**GLYMA_02G222400 – Fructose-bisphosphate aldolase, Glycine max [I1JH86]**

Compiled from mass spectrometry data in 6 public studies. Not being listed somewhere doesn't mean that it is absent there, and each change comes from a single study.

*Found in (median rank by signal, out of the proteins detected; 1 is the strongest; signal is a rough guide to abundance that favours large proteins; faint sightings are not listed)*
* miso (microbial community with Glycine max): rank 43 of 1200 (1 study)
* root: rank 130 of 5500 (1 study)
* tofu: rank 64 of 1300 (1 study)
* radicle: rank 110 of 3100 (1 study)
* tempeh (microbial community with Glycine max): rank 70 of 1100 (1 study)
* leaf: rank 250 of 1800 (3 studies, 150 to 450)
* leaf (Glycine max with Tetranychus urticae): rank 290 of 840 (1 study)